# ADP-ribosylation factor (ARF1), Zea mays [P49076]

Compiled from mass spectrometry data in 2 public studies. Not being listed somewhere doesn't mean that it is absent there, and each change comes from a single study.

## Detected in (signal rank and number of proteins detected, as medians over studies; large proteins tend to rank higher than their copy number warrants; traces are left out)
- root (Zea mays with Herbaspirillum seropedicae): rank 37 of 1000 (1 study)
- embryo: rank 1100 of 1700 (1 study)

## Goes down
- callus induced from immature embryo (one month) vs immature embryo [callus induced in culture from immature zygotic embryos of maize Tuxpeño VS-535 vs immature zygotic embryos of maize Tuxpeño VS-535]: 1.7× (n=3)